Title: FOXL2-associated chromatin proteins in adult (8-week) mouse ovaries (ChIP-SICAP against a no-antibody control)

FOXL2 is a forkhead transcription factor expressed in ovarian granulosa cells. Deleting it in adult mice makes granulosa cells turn into Sertoli-like testis cells. Chromatin from pooled ovaries of 8-week-old mice was immunoprecipitated with a FOXL2 antibody, and the DNA was biotinylated and captured so that proteins bound on the same chromatin fragments could be identified. A mock pull-down without antibody serves as the background control.

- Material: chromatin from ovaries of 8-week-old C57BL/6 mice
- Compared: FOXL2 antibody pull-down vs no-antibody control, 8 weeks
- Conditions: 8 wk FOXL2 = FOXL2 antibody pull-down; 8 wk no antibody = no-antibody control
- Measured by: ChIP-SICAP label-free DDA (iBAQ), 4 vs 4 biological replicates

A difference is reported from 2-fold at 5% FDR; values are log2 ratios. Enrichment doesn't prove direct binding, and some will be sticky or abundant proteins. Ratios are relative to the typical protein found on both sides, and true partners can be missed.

Of 160 proteins compared, 35 were enriched.

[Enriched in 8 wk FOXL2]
gene,log2_fold_change,q
Nono,+3.4,0.004
Smc3,+3.4,0.007
Trim28,+3.0,0.007
Rbbp4,+2.8,0.007
Ddx5,+2.8,0.009
Srsf2,+2.2,0.007
Smarca5,+2.1,0.03
Sfpq,+1.8,0.01
Hnrnpl,+1.7,0.03

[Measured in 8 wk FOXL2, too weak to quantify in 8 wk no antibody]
gene_name,replicates_detected
Sub1,4/4
Cbx3,4/4
Foxl2,4/4
Esr2,4/4
Hnrnpm,4/4
Snrpd2,4/4
Snrnp70,4/4
Hnrnpab,4/4
Cbx1,4/4
Hnrnpf,4/4
Set,4/4
Cbx5,4/4
Luc7l3,4/4
Gata4,4/4
Nop56,4/4
Hnrnph1,4/4
Rps18,4/4
Glyr1,4/4
Raly,4/4
Fbl,4/4
Ppib,4/4
Ruvbl1,4/4
Gatad2b,4/4
Nr2f2/Nr2f1,4/4
Mecp2,4/4
Srrm1,4/4

Estrogen receptor beta (ESR2) was detected together with FOXL2 only in the antibody pull-downs, which points to a role in steroid hormone signalling in the adult ovary. Other proteins on the list include the cohesin subunit SMC3, the corepressor TRIM28, the HP1 proteins CBX1, CBX3 and CBX5, the chromatin remodeller SMARCA5 and the paraspeckle proteins NONO and SFPQ. Whole ovaries were used, so FOXL2-expressing cells other than granulosa cells, such as theca cells, may contribute.